## CD630_11350 (SH3-domain protein) in Clostridioides difficile

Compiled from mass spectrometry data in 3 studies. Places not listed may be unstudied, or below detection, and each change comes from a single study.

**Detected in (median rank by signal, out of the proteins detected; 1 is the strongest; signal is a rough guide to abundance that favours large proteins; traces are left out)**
* cultured cells  no. 770 of 1600 (3 studies, 680 to 830)
* cultured cells (Clostridioides difficile with Agathobacter rectalis)  no. 1200 of 1700 (1 study)

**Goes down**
* Clostridioides difficile 630 grown anaerobically in mGAM medium; co-culture with Agathobacter rectalis vs mono-culture: 2.7-fold (n=4)